== Mus musculus Eci1 – Enoyl-CoA delta isomerase 1, mitochondrial (entries 1 to 270 of 540) ==

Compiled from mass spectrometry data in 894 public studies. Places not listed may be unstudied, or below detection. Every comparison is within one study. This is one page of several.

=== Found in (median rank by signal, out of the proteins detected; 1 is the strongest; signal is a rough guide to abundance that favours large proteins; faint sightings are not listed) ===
* heart endothelial cells — rank 4 of 820 (1 study)
* skeletal muscle endothelial cells — rank 4 of 810 (1 study)
* lung endothelial cells — rank 8 of 900 (1 study)
* brown adipose tissue — rank 46 of 4300 (11 studies, middle half 31 to 48)
* left ventricle — rank 77 of 4600 (7 studies, 32 to 120)
* right ventricle — rank 82 of 4800 (4 studies, 60 to 100)
* adipose tissue — rank 120 of 6500 (1 study)
* heart infarct border zone — rank 77 of 2900 (1 study)
* heart — rank 100 of 3300 (39 studies, middle half 66 to 160)
* soleus muscle — rank 120 of 3500 (8 studies, middle half 100 to 140)
* left atrium — rank 150 of 5300 (2 studies, 85 to 210)
* heart left ventricle — rank 100 of 2200 (7 studies, 47 to 780)
* right atrium — rank 160 of 5500 (2 studies, 74 to 240)
* gonadal white adipocytes — rank 200 of 7600 (1 study)
* type II pneumocytes — rank 99 of 1600 (1 study)
* astrocytes — rank 200 of 6800 (2 studies, 160 to 250)
* hepatoma cells — rank 260 of 8600 (1 study)
* cardiomyocytes — rank 110 of 1600 (4 studies, 67 to 240)
* orthotopic ovarian tumor — rank 93 of 930 (1 study)
* diaphragm — rank 250 of 6100 (1 study)
* subcutaneous white adipose tissue — rank 260 of 6100 (3 studies, 200 to 340)
* muscle-tendon junction — rank 200 of 3400 (1 study)
* primary hepatocytes — rank 240 of 4900 (2 studies, 120 to 360)
* gonadal adipose tissue — rank 290 of 6400 (1 study)
* quadriceps muscle — rank 210 of 3100 (3 studies, 120 to 270)
* liver — rank 260 of 4500 (97 studies, middle half 170 to 340)
* hepatocytes — rank 230 of 3600 (6 studies, 62 to 610)
* extensor digitorum longus muscle — rank 230 of 3400 (2 studies, 210 to 240)
* trachea — rank 150 of 1300 (1 study)
* epididymal white adipose tissue — rank 280 of 4800 (5 studies, 170 to 690)
* kidney (Mus musculus with Mouse kidney parvovirus) — rank 190 of 2100 (1 study)
* fetal liver HSPCs — rank 260 of 3800 (1 study)
* aortic root — rank 210 of 2400 (1 study)
* tibialis anterior muscle — rank 190 of 1900 (4 studies, 96 to 210)
* stomach — rank 380 of 7700 (3 studies, 300 to 650)
* brain endothelial cells — rank 250 of 3100 (7 studies, 7 to 500)
* reprogrammed hepatocytes — rank 290 of 3800 (1 study)
* skeletal muscle — rank 250 of 3000 (18 studies, middle half 190 to 360)
* gastrocnemius muscle — rank 230 of 2300 (8 studies, middle half 200 to 260)
* EpH4 cells — rank 200 of 1800 (1 study)
* rectus femoris muscle — rank 250 of 2700 (1 study)
* pancreas — rank 410 of 7000 (3 studies, 400 to 730)
* circle of Willis — rank 310 of 4000 (1 study)
* kidney — rank 350 of 4800 (28 studies, middle half 270 to 440)
* kidney cortex — rank 220 of 1700 (2 studies, 180 to 260)
* intestinal epithelial cells — rank 460 of 7300 (1 study)
* colon crypt stem cells — rank 220 of 1600 (1 study)
* small intestine epithelium — rank 350 of 4200 (2 studies, 230 to 470)
* subcutaneous adipose tissue — rank 420 of 6200 (2 studies, 160 to 690)
* B cells — rank 420 of 6000 (3 studies, 300 to 1800)
* colon absorptive progenitor cells — rank 220 of 1600 (1 study)
* gastric epithelial cells — rank 370 of 4400 (1 study)
* aorta — rank 290 of 2800 (6 studies, 190 to 380)
* muscle — rank 340 of 3500 (3 studies, 210 to 620)
* kidney glomerulus — rank 550 of 8800 (1 study)
* marginal zone B cells — rank 410 of 4900 (1 study)
* splenic marginal zone B cells — rank 410 of 4900 (1 study)
* colon epithelial cells — rank 410 of 4700 (5 studies, 290 to 1300)
* cerebral microvessels — rank 290 of 2300 (1 study)
* splenic red pulp macrophages — rank 480 of 6400 (1 study)
* large intestine — rank 540 of 7300 (1 study)
* peritoneal macrophages — rank 540 of 6800 (1 study)
* spermatocytes — rank 550 of 7000 (1 study)
* colon epithelium (Mus musculus with Citrobacter rodentium) — rank 530 of 6300 (1 study)
* Y1 cells — rank 390 of 3400 (1 study)
* prostate — rank 370 of 3100 (2 studies, 340 to 400)
* kidney abscess (Mus musculus with Staphylococcus aureus) — rank 300 of 2100 (1 study)
* submandibular gland — rank 420 of 3900 (1 study)
* spleen B cells — rank 520 of 5900 (2 studies, 470 to 570)
* lung — rank 480 of 5000 (21 studies, middle half 390 to 820)
* skeletal muscle fibers — rank 260 of 1500 (3 studies, 82 to 420)
* triceps brachii muscle — rank 310 of 2000 (1 study)
* gonadal white adipose tissue — rank 220 of 1000 (1 study)
* colon enterocytes — rank 270 of 1500 (1 study)
* sperm — rank 470 of 4200 (3 studies, 410 to 640)
* KP-1 cells — rank 440 of 3600 (1 study)
* hematopoietic progenitor cells — rank 600 of 6600 (1 study)
* flexor digitorum brevis muscle — rank 310 of 1700 (1 study)
* aortic arch — rank 310 of 1700 (3 studies, 240 to 780)
* kidney medullary cells — rank 500 of 4200 (1 study)
* small intestine — rank 560 of 5200 (3 studies, 460 to 680)
* colon secretory progenitor cells — rank 270 of 1100 (1 study)
* pancreatic cancer cells — rank 680 of 7100 (1 study)
* LM3 cells — rank 620 of 5800 (1 study)
* forebrain — rank 560 of 4700 (2 studies, 430 to 700)
* ovary — rank 690 of 6900 (2 studies, 480 to 890)
* colon tuft cells — rank 240 of 830 (1 study)
* liver-recruited macrophages — rank 570 of 4600 (1 study)
* proximal colon — rank 660 of 5900 (1 study)
* pancreatic cancer organoids — rank 620 of 5100 (1 study)
* KPK cells — rank 530 of 3700 (1 study)
* abscess interface (Mus musculus with Staphylococcus aureus) — rank 410 of 2200 (1 study)
* cortical cultures — rank 580 of 4200 (1 study)
* alveolar type 2 cells — rank 540 of 3700 (1 study)
* peritoneal exudate cells — rank 620 of 4700 (1 study)
* midbrain — rank 640 of 5100 (1 study)
* distal colon — rank 700 of 6000 (1 study)
* kidney tubules — rank 710 of 6100 (2 studies, 380 to 1000)
* thoracic aorta — rank 610 of 4400 (2 studies, 130 to 1100)
* small mesenteric artery — rank 300 of 1100 (1 study)
* glomeruli — rank 910 of 9700 (1 study)
* cortical cultures (Mus musculus with Human alphaherpesvirus 1) — rank 590 of 4100 (1 study)
* mIMCD-3 cells — rank 670 of 5100 (2 studies, 340 to 1000)
* microglia — rank 740 of 6000 (9 studies, middle half 660 to 1200)
* germinal vesicle oocytes — rank 590 of 3800 (2 studies, 480 to 700)
* lung adenocarcinoma cells — rank 720 of 5500 (1 study)
* Hoxb8 progenitor cells — rank 670 of 4800 (1 study)
* glomerular endothelial cells — rank 620 of 4000 (1 study)
* visceral adipose tissue — rank 780 of 6300 (2 studies, 190 to 1400)
* intestinal crypts — rank 600 of 3800 (2 studies, 120 to 1100)
* jejunum — rank 720 of 5400 (3 studies, 520 to 800)
* cecum — rank 640 of 4200 (1 study)
* intestine — rank 780 of 6000 (4 studies, 440 to 1800)
* spinal cord stem cell cultures — rank 710 of 4900 (1 study)
* MC3T3 cells — rank 220 of 480 (1 study)
* spleen — rank 860 of 7000 (10 studies, middle half 680 to 1000)
* AML12 cells — rank 660 of 4100 (3 studies, 490 to 850)
* bone marrow inflammatory monocytes — rank 840 of 6700 (1 study)
* J774A.1 cells — rank 790 of 5900 (1 study)
* mammary xenograft tumor (Homo sapiens with Mus musculus) — rank 930 of 8100 (1 study)
* back skin — rank 630 of 3600 (1 study)
* Hepa 1-6 cells — rank 820 of 6100 (2 studies, 760 to 880)
* RIL-175 cells — rank 460 of 1900 (1 study)
* lung tumor — rank 750 of 5000 (2 studies, 680 to 820)
* ventral tegmental area — rank 600 of 3200 (1 study)
* middle cerebral artery — rank 350 of 1100 (1 study)
* spinal cord — rank 610 of 3300 (6 studies, 200 to 1500)
* pluripotent stem cells — rank 900 of 7000 (1 study)
* cultured microglia — rank 910 of 7000 (1 study)
* mesangial cells — rank 650 of 3500 (1 study)
* pancreatic islets — rank 850 of 5700 (6 studies, 520 to 1000)
* natural killer cells — rank 760 of 4600 (2 studies, 670 to 850)
* intestinal organoids — rank 760 of 4600 (3 studies, 730 to 1000)
* pelvis — rank 880 of 6100 (1 study)
* late 2-cell embryo — rank 820 of 5200 (2 studies, 750 to 880)
* activated B cells — rank 1000 of 7800 (2 studies, 900 to 1100)
* cerebellum — rank 680 of 3500 (10 studies, middle half 620 to 1100)
* Th2 cells — rank 960 of 7100 (1 study)
* bEnd.3 cells — rank 840 of 5300 (2 studies, 750 to 920)
* neural retina — rank 920 of 6200 (2 studies, 490 to 1300)
* glomerulus — rank 750 of 4200 (5 studies, 320 to 870)
* olfactory bulb — rank 660 of 3200 (2 studies, 590 to 730)
* late 1-cell embryo — rank 860 of 5200 (2 studies, 850 to 860)
* spleen T cells — rank 690 of 3300 (1 study)
* cardiac outflow tract — rank 940 of 6200 (1 study)
* leukemia stem cells — rank 930 of 6100 (2 studies, 890 to 960)
* neuroblastoma tumor — rank 1100 of 8200 (2 studies, 690 to 1500)
* bone marrow — rank 800 of 4400 (4 studies, 530 to 1200)
* dorsal root ganglion — rank 1100 of 7900 (3 studies, 440 to 1200)
* sublingual gland — rank 760 of 3900 (1 study)
* mixed forebrain culture — rank 700 of 3300 (1 study)
* lymph node fibroblastic reticular cells — rank 640 of 2800 (1 study)
* preCFU-E bone marrow progenitors — rank 810 of 4400 (1 study)
* MIN6 cells — rank 920 of 5600 (2 studies, 690 to 1200)
* MII oocytes — rank 880 of 5200 (3 studies, 570 to 1100)
* lens — rank 680 of 3100 (2 studies, 600 to 760)
* frontal cortex — rank 800 of 4200 (1 study)
* cortex — rank 800 of 4200 (3 studies, 670 to 1300)
* tendon — rank 670 of 3000 (2 studies, 240 to 1100)
* 8-cell embryo — rank 610 of 2400 (3 studies, 410 to 790)
* pancreatic epithelial cells — rank 910 of 5400 (1 study)
* morula — rank 720 of 3300 (3 studies, 700 to 880)
* Purkinje cells — rank 650 of 2600 (1 study)
* colon (Mus musculus with Citrobacter rodentium) — rank 870 of 4700 (1 study)
* blood progenitor cells — rank 1200 of 8300 (1 study)
* peritoneal mast cells — rank 870 of 4700 (1 study)
* TtT/GF cells — rank 570 of 2000 (1 study)
* dorsal root ganglion macrophages — rank 560 of 1900 (1 study)
* embryonic heart ventricle — rank 290 of 500 (1 study)
* alveolar macrophages — rank 830 of 4000 (1 study)
* renal proximal tubule cells — rank 590 of 2000 (1 study)
* hypothalamus — rank 830 of 3900 (9 studies, middle half 760 to 1000)
* iKras PDAC cells — rank 950 of 5100 (1 study)
* small cell lung cancer cells — rank 1000 of 5700 (1 study)
* primary myoblasts — rank 960 of 5000 (2 studies, 870 to 1000)
* pulmonary artery smooth muscle cells — rank 640 of 2200 (1 study)
* 4-cell embryo — rank 620 of 2000 (3 studies, 490 to 820)
* Paneth cells (Mus musculus with Salmonella enterica) — rank 930 of 4600 (1 study)
* 1-cell embryo — rank 620 of 2000 (2 studies, 470 to 770)
* 3T3-L1 adipocytes — rank 760 of 3000 (1 study)
* sciatic nerve — rank 1100 of 6400 (5 studies, 530 to 1400)
* oocytes and preimplantation embryos — rank 720 of 2600 (1 study)
* NIH-3T3 cells — rank 930 of 4300 (9 studies, middle half 760 to 1000)
* Pfa1 cells — rank 910 of 4100 (1 study)
* 2-cell embryo — rank 620 of 1800 (2 studies, 600 to 640)
* preosteoclasts — rank 1100 of 5600 (1 study)
* fibroblasts — rank 1200 of 6400 (2 studies, 880 to 1400)
* B16-F10 cells — rank 1200 of 7400 (1 study)
* embryonic fibroblasts — rank 1000 of 4800 (26 studies, middle half 870 to 1500)
* lacrimal gland — rank 560 of 1500 (1 study)
* ileum (Mus musculus with Schistosoma mansoni) — rank 480 of 1100 (1 study)
* podocytes — rank 1100 of 5500 (2 studies, 560 to 1600)
* suprachiasmatic nucleus — rank 580 of 1500 (1 study)
* Paneth cells — rank 1000 of 4600 (1 study)
* Hoxb8-derived neutrophils — rank 930 of 3900 (1 study)
* preMegE bone marrow progenitors — rank 970 of 4200 (1 study)
* forearm bone — rank 1200 of 6400 (1 study)
* calvaria — rank 1000 of 4600 (1 study)
* inhibitory forebrain neurons — rank 930 of 3800 (1 study)
* blastocyst — rank 990 of 4300 (4 studies, 870 to 1800)
* skin fibroblasts — rank 1100 of 5400 (1 study)
* retina — rank 840 of 3100 (15 studies, middle half 590 to 1000)
* immortalized bone marrow-derived macrophages — rank 1000 of 4400 (5 studies, 890 to 2200)
* thymus — rank 1400 of 7800 (3 studies, 700 to 1900)
* cortical thymic epithelial cells — rank 830 of 2900 (1 study)
* ileum — rank 610 of 1600 (3 studies, 230 to 800)
* CGR8 cells — rank 1200 of 6000 (1 study)
* CD4+ T cells — rank 1200 of 6100 (9 studies, middle half 720 to 1400)
* thalamus — rank 1100 of 5200 (2 studies, 880 to 1400)
* full-grown oocytes — rank 900 of 3200 (2 studies, 420 to 1400)
* Hoxb8-derived macrophages — rank 1100 of 5100 (2 studies, 1100 to 1200)
* round spermatids — rank 1300 of 6100 (2 studies, 860 to 1600)
* cancer-associated fibroblasts — rank 1200 of 5500 (1 study)
* somites — rank 1400 of 7500 (1 study)
* striatum — rank 1200 of 5100 (7 studies, 790 to 2400)
* posterior presomitic mesoderm — rank 1400 of 7400 (1 study)
* colon — rank 960 of 3400 (11 studies, middle half 730 to 1000)
* brain — rank 1100 of 4700 (44 studies, middle half 950 to 1600)
* spinal cord macrophages — rank 1500 of 8400 (1 study)
* superior mesenteric artery — rank 820 of 2400 (1 study)
* anterior presomitic mesoderm — rank 1400 of 7500 (1 study)
* cone photoreceptors — rank 560 of 1100 (1 study)
* osteoclasts — rank 980 of 3400 (1 study)
* ML-1 cells — rank 1400 of 7000 (1 study)
* cochlea — rank 600 of 1300 (1 study)
* γδT17 cells — rank 1300 of 6100 (1 study)
* activated splenocytes — rank 1200 of 5000 (1 study)
* oocytes — rank 1000 of 3600 (5 studies, 320 to 1900)
* testis — rank 1200 of 5200 (9 studies, middle half 950 to 1700)
* femur — rank 1400 of 6200 (1 study)
* C2C12 myoblasts — rank 720 of 1700 (1 study)
* IMG microglial cells — rank 1500 of 7700 (2 studies, 940 to 2100)
* liver sinusoidal endothelial cells — rank 1400 of 6500 (1 study)
* Neuro-2a cells — rank 1300 of 5200 (4 studies, 680 to 2100)
* MEF cells — rank 1300 of 5100 (1 study)
* RAW264.7 cells — rank 1200 of 4900 (5 studies, 1200 to 1600)
* CD8+ T cells — rank 1400 of 6500 (15 studies, middle half 1100 to 1700)
* forepaw — rank 1000 of 3500 (1 study)
* BV-2 cells — rank 1400 of 6100 (4 studies, 1100 to 2200)
* hematopoietic stem cells — rank 700 of 1500 (3 studies, 560 to 910)
* C2C12 myotubes — rank 1100 of 3700 (4 studies, 230 to 1300)
* blood basophils — rank 1100 of 3700 (1 study)
* LLC cells — rank 1300 of 5500 (1 study)
* feces (microbial community with Mus musculus) — rank 500 of 750 (1 study)
* spinal cord neural stem cells — rank 1300 of 5400 (1 study)
* back skin dermis — rank 790 of 1900 (1 study)
* metaphase II oocytes — rank 750 of 1600 (1 study)
* cortical GFP-negative cells — rank 1200 of 3900 (2 studies, 850 to 1500)
* gastruloids — rank 1300 of 5000 (1 study)
* embryo head — rank 1600 of 7400 (1 study)
* lung neutrophils — rank 1200 of 4000 (2 studies, 840 to 1500)
* immortalized macrophages — rank 1100 of 3400 (2 studies)
* Ba/F3 cells — rank 1300 of 4900 (3 studies, 1100 to 1600)
* ventral mesencephalon — rank 730 of 1500 (1 study)
* CT26 cells — rank 880 of 2100 (1 study)
* hippocampus — rank 1200 of 4200 (42 studies, middle half 940 to 1400)
* lung fibroblasts — rank 1600 of 7100 (1 study)
* C2C12 cells — rank 1500 of 6100 (2 studies, 1400 to 1600)
* bone marrow monocytes — rank 1200 of 4100 (1 study)
* Pfa1 embryonic fibroblasts — rank 860 of 1900 (1 study)
* calvarial osteoblasts — rank 1400 of 4800 (1 study)
* MutuDC cells — rank 1600 of 6400 (1 study)
* BMA3.1A7 cells — rank 1500 of 5500 (1 study)
* lymph node T cells — rank 1700 of 7000 (1 study)
* cerebral cortex — rank 1400 of 4500 (15 studies, middle half 990 to 1500)
* paw skin — rank 1700 of 6900 (2 studies, 1600 to 1800)
* corpus callosum — rank 1400 of 5100 (2 studies, 1400 to 1500)
* AML cells — rank 1500 of 5600 (1 study)
* GT1-7 cells — rank 1200 of 3700 (1 study)
* muscle satellite cells — rank 1100 of 2700 (1 study)